EMC3, ER membrane protein complex subunit 3, Homo sapiens (entries 1 to 209 of 627)

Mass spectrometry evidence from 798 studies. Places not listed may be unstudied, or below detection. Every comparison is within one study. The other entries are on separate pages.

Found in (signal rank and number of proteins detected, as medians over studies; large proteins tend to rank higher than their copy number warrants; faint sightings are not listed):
iPSC-derived endothelial cells: #780 of 6700 (1 study)
bile duct: #720 of 4600 (1 study)
KM12 cells: #900 of 6700 (1 study)
OPM-2 cells: #1000 of 8100 (1 study)
LP-1 cells: #1200 of 8100 (1 study)
NUGC-4 cells: #720 of 2300 (1 study)
NCI-H660 cells: #1500 of 9500 (1 study)
HEK293A cells: #1100 of 4400 (1 study)
CaOV3 cells: #1200 of 5000 (1 study)
NIH:OVCAR-3 cells: #1200 of 4900 (1 study)
EGI-1 cells: #1400 of 5800 (1 study)
pluripotent stem cells: #1400 of 5600 (1 study)
glioma stem cells: #1500 of 7000 (3 studies, 950 to 6700)
ES-2 cells: #1300 of 4800 (1 study)
endothelial colony forming cells: #1700 of 8300 (1 study)
N/TERT-1 keratinocytes: #1600 of 6900 (1 study)
HMy2.C1R cells: #1700 of 7700 (1 study)
HMC3 cells: #1700 of 8100 (2 studies, 1300 to 2200)
H441 cells: #1700 of 7700 (2 studies, 1500 to 2000)
A375R cells: #1500 of 5600 (1 study)
patient-derived tumoroids: #1600 of 6600 (1 study)
hepatic stellate cells: #1600 of 6400 (1 study)
OVSAHO cells: #1400 of 5000 (1 study)
dentate gyrus: #1400 of 4900 (1 study)
JHOC-5 cells: #1700 of 6900 (2 studies, 950 to 2500)
MEG-01 cells: #1800 of 7300 (2 studies, 1500 to 2100)
fibroblasts: #1700 of 6800 (5 studies, 1500 to 2700)
LNCaP cells: #1700 of 6100 (6 studies, 1000 to 2200)
MKN45 cells: #1100 of 2400 (1 study)
proximal tubular epithelial cells: #1700 of 6400 (1 study)
T-REx-293 cells: #1800 of 7100 (2 studies, 1600 to 2000)
intestinal organoid monolayers (Homo sapiens with microbial community): #1700 of 6300 (1 study)
BE(2)-C cells: #1900 of 7400 (1 study)
A673 cells: #1700 of 5900 (2 studies, 1500 to 1900)
liver sinusoidal endothelial cells: #1800 of 6800 (1 study)
IGROV1 cells: #1600 of 5200 (1 study)
cancer cell lines: #1800 of 6600 (1 study)
HBEC3-KT cells: #1500 of 4600 (1 study)
2-cell embryo: #1800 of 6100 (1 study)
U-87 MG cells: #2000 of 7900 (2 studies, 1400 to 2700)
MRC-5 cells (Homo sapiens with Simian adenovirus Y25 with Severe acute respiratory syndrome coronavirus 2): #1800 of 5900 (1 study)
fibroblasts (Homo sapiens with Human betaherpesvirus 5): #1900 of 6900 (1 study)
iPSC-derived neurons: #1900 of 6800 (6 studies, 1300 to 3400)
HCT-15 cells: #1700 of 5400 (1 study)
HSMM-C3 cells: #1500 of 4100 (1 study)
iPSC-derived cardiomyocytes: #1900 of 6200 (5 studies, 1800 to 3500)
HPAF-II cells: #1700 of 4900 (1 study)
cardiac fibroblasts: #1500 of 3900 (1 study)
AC16 cells: #1900 of 6500 (2 studies, 1000 to 2800)
A549 cells (Homo sapiens with Simian adenovirus Y25 with Severe acute respiratory syndrome coronavirus 2): #1900 of 6400 (1 study)
A2780 cells: #1900 of 6300 (2 studies, 1500 to 2300)
brain: #1800 of 5500 (2 studies, 1500 to 2000)
A549 cells (Homo sapiens with Influenza A virus): #2000 of 7100 (4 studies, 1700 to 3200)
AML blasts: #1800 of 5800 (2 studies, 1500 to 2200)
KURAMOCHI cells: #1700 of 5100 (1 study)
cholangiocytes: #2100 of 7500 (1 study)
HLE-B3 cells: #1700 of 4600 (1 study)
jejunal enteroids: #2000 of 6700 (1 study)
H460 cells: #2000 of 6500 (1 study)
MEL202 R625G-DEG cells: #2200 of 7900 (1 study)
PEO1 cells: #2000 of 6300 (1 study)
THP-1 macrophages (Homo sapiens with Vaccinia virus): #2100 of 7200 (1 study)
microglia: #2100 of 7200 (1 study)
PC-3 cells: #2000 of 6400 (9 studies, middle half 1700 to 2300)
HFE145 cells: #1200 of 2400 (1 study)
MV4-11 cells: #2000 of 6300 (6 studies, 1500 to 4100)
fibroblasts (Homo sapiens with Murine respirovirus): #2100 of 7300 (1 study)
1411H cells: #1200 of 2100 (1 study)
cancer-associated fibroblasts: #2100 of 6700 (2 studies, 1600 to 2500)
fibroblasts (Homo sapiens with human cytomegalovirus): #2100 of 6600 (1 study)
OE19 cells: #1500 of 3200 (1 study)
PSN1 cells: #2400 of 8900 (1 study)
H1299 cells: #2200 of 7500 (2 studies, 1600 to 2900)
OVCAR-3 cells: #2400 of 8700 (2 studies, 2100 to 2700)
pancreas: #2000 of 6200 (3 studies, 1700 to 2700)
MCF-7 cells: #2100 of 6400 (21 studies, middle half 1700 to 2700)
cultured cancer cells: #2400 of 8300 (1 study)
RH36 cells: #1700 of 4300 (1 study)
cultured adipocytes: #2000 of 6000 (1 study)
HT-29 cells: #2500 of 9100 (3 studies, 1600 to 3300)
urothelial cells (Homo sapiens with BK polyomavirus): #2300 of 7500 (1 study)
LGG275 astrocytoma cells: #1900 of 5300 (1 study)
THP-1 macrophages: #2000 of 5500 (5 studies, 1500 to 2400)
dermal fibroblasts: #2000 of 5700 (8 studies, middle half 1800 to 2100)
MKL-1 cells (Homo sapiens with Merkel cell polyomavirus): #1700 of 3900 (1 study)
glioblastoma stem cells: #1400 of 2900 (2 studies, 940 to 1900)
HFFF-TERT fibroblasts (Homo sapiens with Human betaherpesvirus 5): #2200 of 7000 (2 studies, 1900 to 2500)
OV231 cells: #2300 of 7200 (1 study)
left ventricle: #2100 of 6200 (3 studies, 940 to 3600)
jejunal enterocytes: #2100 of 6200 (1 study)
rectal cancer: #1700 of 4000 (1 study)
MRC-5 cells: #1900 of 4700 (2 studies)
SU.86.86 cells: #2400 of 7900 (1 study)
white matter: #2300 of 6900 (1 study)
iPSC-derived macrophages: #2000 of 5300 (3 studies, 1800 to 2400)
myocardium: #2100 of 6000 (1 study)
CuFi-5 cells: #1700 of 3700 (1 study)
liver metastasis: #2300 of 7000 (1 study)
NCI-H929 cells: #2500 of 8500 (1 study)
Hs 578T cells: #2100 of 5800 (1 study)
MO3.13 cells: #1100 of 1700 (1 study)
urothelial cells: #2400 of 7500 (1 study)
MCF10A cells: #2400 of 7300 (4 studies, 1600 to 3100)
blood outgrowth endothelial cells: #2500 of 8300 (1 study)
ABC-1 cells: #1600 of 3300 (1 study)
skeletal muscle: #1900 of 4400 (4 studies, 1200 to 2400)
valve interstitial cells: #2400 of 7600 (1 study)
A549 cells (Homo sapiens with Severe acute respiratory syndrome coronavirus 2): #2000 of 5200 (2 studies, 1800 to 2200)
A549 cells: #2300 of 6900 (21 studies, middle half 1900 to 2900)
BT-20 cells: #2200 of 6000 (2 studies, 2100 to 2300)
liver endothelial cells: #2600 of 8400 (1 study)
induced pluripotent stem cells: #2500 of 7800 (13 studies, middle half 2400 to 3600)
CD4+ CAR-T cells: #2000 of 5100 (1 study)
dermal microvascular endothelial cells: #2300 of 6700 (2 studies, 2000 to 2700)
PeTa cells: #1700 of 3700 (1 study)
iPSC-derived cardiac cells: #2400 of 6800 (1 study)
HepG2 cells: #2400 of 7000 (16 studies, middle half 2000 to 2900)
renal proximal tubular epithelial cells (Homo sapiens with BK polyomavirus): #2500 of 7500 (1 study)
colorectal cancer organoids: #2300 of 6300 (2 studies, 1900 to 2700)
HT-1080 cells: #2400 of 6600 (4 studies, 2000 to 2800)
renal proximal tubular epithelial cells: #2500 of 7500 (1 study)
Capan-2 cells: #2000 of 4900 (1 study)
exocrine pancreas: #2200 of 5800 (2 studies)
RC-K8 cells: #2600 of 7800 (1 study)
H4 neuroglioma cells: #1700 of 3500 (1 study)
RD cells: #2600 of 7700 (2 studies, 2400 to 2700)
SNU-C5 cells (Homo sapiens with Escherichia coli): #2800 of 9100 (1 study)
placenta barrier model: #2500 of 7000 (1 study)
monocyte-derived macrophages: #2300 of 5700 (6 studies, 1800 to 3300)
hTERT-BJ-5ta fibroblasts: #1400 of 2300 (1 study)
astrocytes (Homo sapiens with Severe acute respiratory syndrome coronavirus 2): #2200 of 5600 (1 study)
giant cell tumor of bone cells: #2500 of 7000 (1 study)
SW1463 cells: #2800 of 8600 (1 study)
right atrial appendage: #1900 of 3900 (1 study)
bladder cancer cell lines: #2100 of 4900 (1 study)
HEK293 cells: #2500 of 6700 (34 studies, middle half 2000 to 3100)
bone marrow plasma cells: #1900 of 3900 (1 study)
adipocytes: #1800 of 3700 (2 studies, 1600 to 2100)
myotubes: #2100 of 4800 (1 study)
osteoblasts: #2600 of 7100 (1 study)
HUVEC: #2400 of 6300 (6 studies, 880 to 3000)
skeletal muscle myotubes: #1800 of 3400 (2 studies)
CD4+ T cells: #2700 of 7700 (2 studies, 2300 to 3100)
Calu-3 cells: #2600 of 7400 (2 studies, 2100 to 3100)
NB1 cells: #2800 of 8300 (2 studies, 2100 to 3500)
astrocytes: #2100 of 4800 (2 studies, 2100 to 2200)
articular chondrocytes: #2600 of 7200 (1 study)
induced neurons: #2700 of 7600 (3 studies, 2300 to 4000)
skin: #1900 of 3800 (4 studies, 630 to 2900)
HEK293T cells: #2400 of 6200 (27 studies, middle half 2000 to 3000)
astrocytes (Homo sapiens with Human immunodeficiency virus 1 with Severe acute respiratory syndrome coronavirus 2): #2300 of 5600 (1 study)
Calu-3 cells (Homo sapiens with Severe acute respiratory syndrome coronavirus 2): #2700 of 7400 (4 studies, 1600 to 3500)
aortic endothelial cells: #2900 of 8600 (1 study)
kidney endothelial cells: #2900 of 8500 (1 study)
LS1034 cells: #2800 of 7900 (1 study)
leukemic stem/progenitor cells: #2800 of 7800 (1 study)
CD8+ CAR-T cells: #2500 of 6400 (1 study)
iPSC-derived astrocytes: #2600 of 6800 (4 studies, 1400 to 3600)
osteosarcoma cells: #2600 of 7100 (1 study)
C-28/I2 cells: #1900 of 3800 (1 study)
BJ fibroblasts: #1600 of 2500 (1 study)
AsPC-1 cells: #2600 of 6700 (1 study)
brain endothelial cells: #2900 of 8500 (1 study)
DU145 cells: #2500 of 6200 (2 studies, 1200 to 3800)
macrophages: #2000 of 3900 (1 study)
OECM-1 cells: #2600 of 6700 (1 study)
GAMG cells: #2600 of 7000 (2 studies, 2200 to 3100)
cardiac endothelial cells: #2900 of 8400 (1 study)
blood platelets: #2000 of 4100 (1 study)
lung tumor: #2600 of 6600 (3 studies, 2500 to 3500)
bone marrow stromal stem cells: #1900 of 3700 (1 study)
monocytes: #1700 of 2800 (1 study)
prostate cancer cells: #2900 of 8400 (2 studies, 1900 to 3900)
temporal cortex: #2200 of 4800 (2 studies, 2200 to 2300)
brain organoids (Homo sapiens with Oropouche virus): #2300 of 5200 (1 study)
HaCaT cells: #2700 of 7100 (4 studies, 950 to 3900)
urothelial tumoroids: #2000 of 3800 (1 study)
WaGa cells (Homo sapiens with Merkel cell polyomavirus): #2100 of 4200 (1 study)
SNU-C5 cells: #2900 of 8000 (1 study)
bone marrow mesenchymal stem cells: #2400 of 5500 (2 studies, 2200 to 2600)
Ramos cells: #2600 of 6700 (2 studies, 1700 to 3600)
iPSC-derived dopaminergic neurons: #3000 of 8800 (1 study)
KYSE-270 cells: #2900 of 8300 (1 study)
Huh1 cells: #2500 of 5900 (2 studies, 2400 to 2500)
DLD-1 cells: #2900 of 7800 (4 studies, 2000 to 4300)
OVCAR-8 cells: #2600 of 6600 (1 study)
HPNE cells: #2300 of 4900 (1 study)
soleus muscle: #2200 of 4700 (2 studies, 1600 to 2900)
NCI-H2030 cells: #2400 of 5600 (2 studies, 2000 to 2900)
AML cells: #2400 of 5400 (2 studies)
A549 cells (Homo sapiens with Influenza B virus): #2400 of 5300 (1 study)
trophectoderm stem cells: #1800 of 3000 (1 study)
jejunal mucosa: #2600 of 6400 (1 study)
pancreatic duct-like organoids: #2100 of 4200 (1 study)
HFF-1 cells (Homo sapiens with Human betaherpesvirus 5): #2400 of 5100 (1 study)
SK-MEL-2 cells: #2700 of 6600 (1 study)
lung endothelial cells: #3100 of 8500 (1 study)
tumor pericytes: #2500 of 5600 (1 study)
germinal vesicle oocytes: #2600 of 6000 (1 study)
AGS cells: #2400 of 5300 (3 studies, 2000 to 2800)
AMO-1 cells: #2100 of 3900 (2 studies, 1500 to 2700)
SK-OV-3 cells: #2300 of 4900 (2 studies, 1700 to 3000)
SK-N-BE(2)-C cells: #2300 of 4700 (1 study)
WM239A cells: #2900 of 7200 (1 study)
HAP1 cells: #2800 of 7100 (9 studies, middle half 2200 to 3500)
peripheral blood mononuclear cells: #2800 of 6600 (1 study)
PC-3 and PC-3M cells: #1700 of 2600 (1 study)
U2OS cells: #2800 of 6600 (13 studies, middle half 2200 to 3500)
bone marrow mesenchymal stromal cells: #2400 of 4800 (2 studies, 2100 to 2600)